# Integral membrane protein 2 (Dmel\CG3662) in Drosophila melanogaster

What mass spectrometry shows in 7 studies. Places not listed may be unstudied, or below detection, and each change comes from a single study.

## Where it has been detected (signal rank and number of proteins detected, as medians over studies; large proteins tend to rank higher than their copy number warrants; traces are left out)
  prepupa [#1400 of 6900 (1 study)]
  flight muscle [#1200 of 2200 (1 study)]
  larva [#2000 of 5100 (2 studies, 1300 to 2600)]
  testis [#2600 of 5700 (1 study)]
  head [#2600 of 5100 (2 studies, 2500 to 2700)]

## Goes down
  dissected guts of adult male Drosophila melanogaster | P. entomophila infection (16 h) vs uninfected | 2.7× (n=5)